# FOXO1 (Forkhead box protein O1) in Homo sapiens

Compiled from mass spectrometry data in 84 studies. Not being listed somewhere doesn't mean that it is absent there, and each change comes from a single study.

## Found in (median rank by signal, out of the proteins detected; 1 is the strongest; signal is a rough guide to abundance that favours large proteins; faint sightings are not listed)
- OCI-Ly1 cells; no. 2700 of 7900 (1 study)
- HUVEC; no. 3000 of 8500 (1 study)
- HEK293T cells (Homo sapiens with Severe acute respiratory syndrome coronavirus 2); no. 2400 of 5200 (1 study)
- endothelial colony forming cells; no. 3100 of 8300 (1 study)
- pericytes (Homo sapiens with Severe acute respiratory syndrome coronavirus 2); no. 2800 of 6500 (1 study)
- pericytes (Homo sapiens with Human immunodeficiency virus 1 with Severe acute respiratory syndrome coronavirus 2); no. 2800 of 6500 (1 study)
- EGI-1 cells; no. 2700 of 5800 (1 study)
- peripheral blood mononuclear cells; no. 2900 of 5900 (3 studies, 1600 to 4300)
- regulatory T cells; no. 2100 of 3100 (1 study)
- CD3+ T cells; no. 2100 of 3100 (1 study)
- NALM-6 cells; no. 3500 of 8100 (1 study)
- monocyte-derived mature dendritic cells; no. 2400 of 3900 (1 study)
- liver endothelial cells; no. 3600 of 8400 (1 study)
- cardiac endothelial cells; no. 3600 of 8400 (1 study)
- mature monocyte-derived dendritic cells (Homo sapiens with human herpesvirus 2); no. 2500 of 3800 (1 study)
- umbilical vein endothelial cells; no. 3100 of 5900 (3 studies, 2900 to 3500)
- naive T cells; no. 3000 of 5400 (1 study)
- blood outgrowth endothelial cells; no. 3700 of 8300 (1 study)
- monocyte-derived mature dendritic cells (Homo sapiens with Human alphaherpesvirus 2); no. 2500 of 3900 (1 study)
- aortic endothelial cells; no. 3800 of 8600 (1 study)
- monocyte-derived mature dendritic cells (Homo sapiens with Human alphaherpesvirus 1); no. 2500 of 3900 (1 study)
- mature monocyte-derived dendritic cells; no. 2500 of 3800 (1 study)
- kidney endothelial cells; no. 3900 of 8500 (1 study)
- pericytes; no. 3400 of 6500 (1 study)
- brain endothelial cells; no. 4000 of 8500 (1 study)
- memory T cells; no. 3200 of 5500 (1 study)
- K029A cells; no. 3700 of 6600 (1 study)
- granulosa cells; no. 3100 of 4600 (1 study)
- induced pluripotent stem cells; no. 4100 of 7900 (8 studies, middle half 3100 to 4700)
- articular chondrocytes; no. 4000 of 7200 (1 study)
- SUM159PT cells; no. 4000 of 7200 (1 study)
- colon; no. 3300 of 4800 (1 study)
- lung endothelial cells; no. 4400 of 8500 (1 study)
- Burkitt lymphoma tumor; no. 3400 of 4900 (1 study)
- dermal microvascular endothelial cells; no. 3900 of 6500 (1 study)
- embryoid bodies; no. 4100 of 7200 (1 study)
- embryonic stem cells; no. 4700 of 9000 (3 studies, 4400 to 6600)
- HT-29 cells; no. 4100 of 6800 (1 study)
- colorectal tumor; no. 5200 of 10000 (1 study)
- ovarian clear cell carcinoma cells; no. 4100 of 6100 (1 study)
- HAP1 cells; no. 4500 of 7100 (1 study)
- CD4+ T cells; no. 4700 of 7700 (2 studies, 4600 to 4900)
- AsPC-1 cells; no. 4500 of 6700 (1 study)
- HEK293T cells; no. 4700 of 7200 (5 studies, 2800 to 6600)
- JJN-3 cells; no. 5200 of 8400 (1 study)
- foreskin fibroblasts; no. 4900 of 7200 (1 study)
- urothelial cells; no. 5000 of 7500 (1 study)
- LP-1 cells; no. 5300 of 8100 (1 study)
- urothelial cells (Homo sapiens with BK polyomavirus); no. 5100 of 7500 (1 study)
- NCI-H660 cells; no. 5800 of 9500 (1 study)
- NCI-H929 cells; no. 5600 of 8500 (1 study)
- Huh7 cells; no. 6300 of 9500 (2 studies, 5700 to 6900)
- D283 Med cells; no. 6300 of 9600 (1 study)
- T-REx-293 cells; no. 6200 of 8900 (1 study)
- MDA-MB-231 cells; no. 6500 of 9400 (1 study)

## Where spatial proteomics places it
- actin cytoskeleton, cytosol; HEK293 cells

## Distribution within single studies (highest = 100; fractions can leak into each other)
- haematopoietic and lymphoid cancer cell lines 100, bone cancer cell lines 63, stomach cancer cell lines 63, large intestine cancer cell lines 61, down to autonomic ganglia cancer cell lines 28
- HCC1187 cells 100, HCC1954 cells 71, HCC70 cells 57, SK-BR-3 cells 57, down to BT-549 cells 29
- CAL-51 cells 100, BT-20 cells 41, SUM149PT cells 40, HCC1143 cells 27, down to HCC38 cells 16
- HCC1937 cells 100, MDA-MB-453 cells 70, MDA-MB-468 cells 68, HCC1599 cells 59, down to HCC2157 cells 42
- induced pluripotent stem cells 100, embryoid bodies 43, foreskin fibroblasts 32
- induced pluripotent stem cells 100, HT-29 cells 57, RKO cells 20
- embryonic stem cells 100, embryoid bodies 50, foreskin fibroblasts 33
- embryonic stem cells 100, embryoid bodies 71, foreskin fibroblasts 38
- REH cells 100, 380 cells 93, HAL-01 cells 89, NALM-6 cells 81, down to MOLT-3 cells 16

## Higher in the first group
- gemcitabine (20 nM, 24 h) vs untreated [human A375 melanoma cells]: 1.6x (n=3)
- osteogenic induction for 14 days vs growth medium (day 0), control shRNA cells [human ASC/TERT1 adipose-derived mesenchymal stem cells carrying a control shRNA vector]: quantified only in shCtrl day 14 (n=3)
- rosiglitazone vs solvent control [adipocytes differentiated in culture from stromal vascular fraction cells of human subcutaneous adipose tissue]: 2.5x (n=7)
- 5 µM FRB56 vs untreated [patient-derived GNS166 glioma stem cells cultured as adherent neural stem cell cultures]: 1.7x (n=4)
- cycloheximide (100 µg/ml, 24 h) vs DMSO [human HEK293 cells]: 1.3x (n=3)
- CC-885 (1 µM, 24 h) vs DMSO [human HEK293 cells]: 1.5x (n=3)
- chronic heat stress 39 °C for 1 day vs 37 °C, wild type [human HEK293T cells]: 1.6x (n=3)
- iPSC 201B7 vs parental dermal fibroblasts [human induced pluripotent stem cells 201B7 vs human dermal fibroblasts HDF1388 in culture]: quantified only in iPSC (n=3)
- passage 0 vs day 17 of differentiation [human induced pluripotent stem cells differentiated into keratinocytes in culture]: 2.2x (n=5)
- differentiation for 10 days vs undifferentiated, wild type [human SH-SY5Y neuroblastoma cells]: 2.1x (n=3)
- doxycycline-induced EWSR1-FLI1 knockdown vs untreated [human TC-32 Ewing sarcoma cells with doxycycline-inducible EWSR1-FLI1 shRNA]: 2.1x (n=3)

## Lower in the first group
- EBV infection (2 days) vs uninfected [primary B cells isolated from human peripheral blood and cultured]: 2.6x (n=3)
- EBV infection (4 days) vs uninfected [primary B cells isolated from human peripheral blood and cultured]: 3.8x (n=3)
- EBV infection (7 days) vs uninfected [primary B cells isolated from human peripheral blood and cultured]: 4.2x (n=3)
- EBV infection (14 days) vs uninfected [primary B cells isolated from human peripheral blood and cultured]: 5.7x (n=3)
- EBV infection (28 days) vs uninfected [primary B cells isolated from human peripheral blood and cultured]: 5.6x (n=3)
- cortical organoids (IDMA medium) vs undifferentiated iPSCs [10-week cortical organoids differentiated from human induced pluripotent stem cells vs human induced pluripotent stem cells (UCLiOO017-A-1 line)]: quantified only in iPSC (n=3)
- embryoid bodies vs iPSCs [embryoid bodies differentiated from human hi12 iPSCs vs human hi12 induced pluripotent stem cells]: 2.2x (n=3)
- embryoid body differentiation vs undifferentiated stem cells [embryoid bodies differentiated from human H9 embryonic stem cells vs human H9 embryonic stem cells]: 2x (n=3)
- embryoid body differentiation vs undifferentiated stem cells [embryoid bodies differentiated from human HS980 embryonic stem cells vs human HS980 embryonic stem cells]: 1.4x (n=3)
- auxin-induced UPF1 depletion (15 h) vs DMSO [human HCT116 cells with auxin-inducible degron-tagged UPF1]: 1.6x (n=5)
- auxin-induced UPF1 depletion (18 h) vs DMSO [human HCT116 cells with auxin-inducible degron-tagged UPF1]: 2.8x (n=5)
- auxin-induced UPF1 depletion (24 h) vs DMSO [human HCT116 cells with auxin-inducible degron-tagged UPF1]: 2.1x (n=4)
- day 1 vs day 0 of neuronal differentiation [H9 human embryonic stem cells differentiating into induced neurons by NGN2 induction]: 3.5x (n=2)
- day 2 vs day 0 of neuronal differentiation [H9 human embryonic stem cells differentiating into induced neurons by NGN2 induction]: 4.1x (n=2)
- day 4 vs day 0 of neuronal differentiation [H9 human embryonic stem cells differentiating into induced neurons by NGN2 induction]: 2.8x (n=2)
- day 6 vs day 0 of neuronal differentiation [H9 human embryonic stem cells differentiating into induced neurons by NGN2 induction]: 4.8x (n=2); this study has 3 more such comparisons
- day 7 of neuronal induction vs undifferentiated iPSCs [human iPSC-derived cells carrying doxycycline-inducible NGN2, cultured feeder-free]: quantified only in iPSC (n=3)
- day 14 of neuronal induction vs undifferentiated iPSCs [human iPSC-derived cells carrying doxycycline-inducible NGN2, cultured feeder-free]: quantified only in iPSC (n=3)
- day 3 of neuronal differentiation vs undifferentiated iPSCs [human KOLF2.1J iPSCs differentiated into neurons in culture]: 38x (n=5)
- day 7 of neuronal differentiation vs undifferentiated iPSCs [human KOLF2.1J iPSCs differentiated into neurons in culture]: quantified only in day 0 (n=5)
- day 10 of neuronal differentiation vs undifferentiated iPSCs [human KOLF2.1J iPSCs differentiated into neurons in culture]: quantified only in day 0 (n=5)
- day 14 of neuronal differentiation vs undifferentiated iPSCs [human KOLF2.1J iPSCs differentiated into neurons in culture]: quantified only in day 0 (n=5); this study has 2 more such comparisons
- day 1 vs day 0 of doxycycline-induced NGN3 differentiation [human NGN3-inducible iPSC-derived neurons (NGN3m line) differentiated in culture]: quantified only in Day 0 (n=3)
- day 3 vs day 0 of doxycycline-induced NGN3 differentiation [human NGN3-inducible iPSC-derived neurons (NGN3m line) differentiated in culture]: quantified only in Day 0 (n=3)
- day 5 vs day 0 of doxycycline-induced NGN3 differentiation [human NGN3-inducible iPSC-derived neurons (NGN3m line) differentiated in culture]: quantified only in Day 0 (n=3)
- day 4 of differentiation vs day 0 iPSCs [human Ff-I01 iPSCs differentiated into hepatocyte-like cells in 2D culture]: 2.8x (n=2)
- day 7 of differentiation vs day 0 iPSCs [human Ff-I01 iPSCs differentiated into hepatocyte-like cells in 2D culture]: 3.5x (n=3)
- day 9 of differentiation vs day 0 iPSCs [human Ff-I01 iPSCs differentiated into hepatocyte-like cells in 2D culture]: 5x (n=3)
- day 11 of differentiation vs day 0 iPSCs [human Ff-I01 iPSCs differentiated into hepatocyte-like cells in 2D culture]: 4.1x (n=3); this study has 2 more such comparisons
- chronic BRAF-inhibitor resistant vs parental, both DMSO-treated [human K029A melanoma cells]: 4.1x (n=3)
- pitavastatin plus GGPP vs pitavastatin alone, in BRAF-inhibitor resistant cells [human K029A melanoma cells]: 1.3x (n=3)
- doxycycline-induced expanded PABPN1 (Ala16) vs vehicle [cytosolic fraction of human MB135 myoblasts with inducible PABPN1 Ala16]: 1.6x (n=3)
- compound T (48 h) vs DMSO [human NCI-H660 cells]: 2.1x (n=3)
- 5 uM brequinar (24 h) vs DMSO [human PaTu-8902 pancreatic cancer cells]: 1.6x (n=3)
- 500 nM brequinar (7 days) vs DMSO [human PaTu-8902 pancreatic cancer cells]: 1.8x (n=3)
- 5 uM brequinar (7 days) vs DMSO [human PaTu-8902 pancreatic cancer cells]: 2.1x (n=3)
- 5 uM brequinar (24 h) vs DMSO [human PaTu-8988T pancreatic cancer cells]: 1.6x (n=3)
- 10 µM TBBPA vs DMSO (8 days) [in vitro differentiated human SGBS adipocytes]: 2.9x (n=4)
- 10 µM TCBPA vs DMSO (8 days) [in vitro differentiated human SGBS adipocytes]: 2x (n=4)
- 4 days vs 0 min of differentiation [human pluripotent stem cells differentiating into cerebral organoids]: 1.5x (n=4)
- laminar shear stress vs static [human umbilical vein endothelial cells (HUVEC) cultured under flow or static conditions]: 1.6x (n=4)
- laminar vs oscillatory shear stress [human umbilical vein endothelial cells (HUVEC) cultured under flow or static conditions]: 1.6x (n=4)

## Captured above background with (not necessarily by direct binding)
- PSMC2-BirA* pull-down vs BirA* alone [streptavidin pull-downs from human HEK293T (Flp-In T-REx 293) cells with tetracycline-induced expression of the biotin ligase BirA*, grown with biotin]: 7.5x (n=4)

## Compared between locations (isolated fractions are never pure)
- fibroblasts vs iPSCs [Homo sapiens]: 3x lower (n=3)
- foreskin fibroblasts vs H9 embryonic stem cells [Homo sapiens]: 3x lower (n=3)
- foreskin fibroblasts vs HS980 embryonic stem cells [Homo sapiens]: 2.6x lower (n=3)
- HT-29 cells vs iPSCs [Homo sapiens]: 1.7x lower (n=3)
- RKO cells vs iPSCs [Homo sapiens]: 4.9x lower (n=3)

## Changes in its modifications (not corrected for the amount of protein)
- S22 phosphorylation (Q12778): 10% serum (10 min) vs untreated [human HepG2 cells]: 6.3x lower (n=4)
- S256 phosphorylation (Q12778): 30 min anti-IgM stimulation vs unstimulated, both with DMSO solvent [human BL-2 Burkitt lymphoma cells]: 1.4x higher (n=2)
- S256 phosphorylation (Q12778): 1 day vs 0 min of differentiation [human pluripotent stem cells differentiating into cerebral organoids]: 1.7x lower (n=4)
- S256 phosphorylation (Q12778): 4 days vs 0 min of differentiation [human pluripotent stem cells differentiating into cerebral organoids]: 2.8x lower (n=4)
- S256 phosphorylation (Q12778): 8 days vs 0 min of differentiation [human pluripotent stem cells differentiating into cerebral organoids]: 2.7x lower (n=4)
- S276 phosphorylation (Q12778): 30 min anti-IgM stimulation vs unstimulated, both with DMSO solvent [human BL-2 Burkitt lymphoma cells]: 1.4x higher (n=2)
- S276 phosphorylation (Q12778): 10% serum (10 min) vs untreated [human HaCaT cells]: 5.4x higher (n=4)
- S276 phosphorylation (Q12778): 10% serum (10 min) vs untreated [human ML-1 cells]: 8x higher (n=4)
- S279 phosphorylation (Q12778): 10% serum (10 min) vs untreated [human cardiac myocytes (HCM) in culture]: 3.3x higher (n=4)
- S287 phosphorylation (Q12778): 30 min anti-IgM stimulation vs unstimulated, both with DMSO solvent [human BL-2 Burkitt lymphoma cells]: 1.5x lower (n=2)
- S287 phosphorylation (Q12778): MRTX1257 (24 h) vs DMSO [human NCI-H358 lung cancer cells]: 1.5x higher (n=4)
- S287 phosphorylation (Q12778): MRTX1257 (24 h) vs DMSO [human MIA PaCa-2 pancreatic cancer cells]: 1.3x higher (n=4)
- S287 phosphorylation (Q12778): DYRK1B-SFB overexpression (doxycycline, 36 h) vs DYRK1B control line [human RPE1 epithelial cells]: 1.3x higher (n=2)
- S287 phosphorylation (Q12778): DYRK1A(WT)-SFB overexpression vs parental [human RPE-1 retinal pigment epithelial cells]: 1.7x lower (n=4)
- S287 phosphorylation (Q12778): 1 day vs 0 min of differentiation [human pluripotent stem cells differentiating into cerebral organoids]: 1.7x lower (n=4)
- S287 phosphorylation (Q12778): 4 days vs 0 min of differentiation [human pluripotent stem cells differentiating into cerebral organoids]: 3.2x lower (n=4)
- S287 phosphorylation (Q12778): 8 days vs 0 min of differentiation [human pluripotent stem cells differentiating into cerebral organoids]: 2.8x lower (n=4)
- S290 phosphorylation (Q12778): 2 µM rosiglitazone vs solvent control [differentiated human SGBS adipocytes at day 12]: quantified only in rosiglitazone (n=4)
- S298 phosphorylation (Q12778): 4 days vs 0 min of differentiation [human pluripotent stem cells differentiating into cerebral organoids]: 1.8x lower (n=4)
- S298 phosphorylation (Q12778): 8 days vs 0 min of differentiation [human pluripotent stem cells differentiating into cerebral organoids]: 1.5x lower (n=4)
- S298 and/or S303 phosphorylation (Q12778): MK2206 Akt inhibitor vs DMSO, both with IGF1 [human HEK293 cells]: 1.6x higher (n=3)
- S319 phosphorylation (Q12778): 30 min anti-IgM stimulation vs unstimulated, both with DMSO solvent [human BL-2 Burkitt lymphoma cells]: 1.9x higher (n=2)
- S319 phosphorylation (Q12778): 10% serum (10 min) vs untreated [human HaCaT cells]: 2x higher (n=4)
- S319 phosphorylation (Q12778): cisplatin for 24 h vs untreated, V5-CT45 cells [human OVCAR5 ovarian cancer cells]: quantified only in CT45 cisplatin 24h (n=4)
- S329 phosphorylation (Q12778): 30 min anti-IgM stimulation vs unstimulated, both with DMSO solvent [human BL-2 Burkitt lymphoma cells]: 1.4x lower (n=2)
- S329 phosphorylation (Q12778): 10% serum (10 min) vs untreated [human cardiac myocytes (HCM) in culture]: 4.6x lower (n=4)
- S329 phosphorylation (Q12778): 2 µM rosiglitazone vs solvent control [differentiated human SGBS adipocytes at day 12]: 32x higher (n=4)
- S329 phosphorylation (Q12778): differentiated adipocytes (solvent) vs preadipocytes [differentiated human SGBS adipocytes at day 12 vs human SGBS preadipocytes]: quantified only in solvent (n=4)
- S329 phosphorylation (Q12778): 1 day vs 0 min of differentiation [human pluripotent stem cells differentiating into cerebral organoids]: 1.6x lower (n=4)
- S329 phosphorylation (Q12778): 4 days vs 0 min of differentiation [human pluripotent stem cells differentiating into cerebral organoids]: 2.2x lower (n=4)
- S329 phosphorylation (Q12778): 8 days vs 0 min of differentiation [human pluripotent stem cells differentiating into cerebral organoids]: 2.3x lower (n=4)
- S432 phosphorylation (Q12778): 30 min anti-IgM stimulation vs unstimulated, both with DMSO solvent [human BL-2 Burkitt lymphoma cells]: 1.6x lower (n=2)
- S432 phosphorylation (Q12778): 10% serum (10 min) vs untreated [human HaCaT cells]: 3.1x lower (n=4)
- S432 phosphorylation (Q12778): additional 10% serum (10 min) vs untreated [human SU-DHL-4 cells]: 1.5x lower (n=4)
- S470 phosphorylation (Q12778): 1 day vs 0 min of differentiation [human pluripotent stem cells differentiating into cerebral organoids]: 1.4x lower (n=4)
- S470 phosphorylation (Q12778): 4 days vs 0 min of differentiation [human pluripotent stem cells differentiating into cerebral organoids]: 1.7x lower (n=4)
- S470 phosphorylation (Q12778): 8 days vs 0 min of differentiation [human pluripotent stem cells differentiating into cerebral organoids]: 1.9x lower (n=4)
- T467 phosphorylation (Q12778): 2 µM rosiglitazone vs solvent control [differentiated human SGBS adipocytes at day 12]: 1.7x lower (n=4)
- T478 phosphorylation (Q12778): 10% serum (10 min) vs untreated [human cardiac myocytes (HCM) in culture]: 5.4x lower (n=4)